# Triticum aestivum LOC123113177 (MBD domain-containing protein)

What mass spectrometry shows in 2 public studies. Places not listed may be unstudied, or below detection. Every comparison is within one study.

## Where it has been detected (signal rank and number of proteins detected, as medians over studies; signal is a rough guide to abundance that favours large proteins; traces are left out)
• root  no. 550 of 6100 (1 study)
• leaf  no. 1200 of 4100 (1 study)

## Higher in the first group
• drought (20% PEG-6000, 8 days) vs control, in leaves of hydroponically grown wheat seedlings (cultivar Leningradskaya 6): 1.4x (n=3)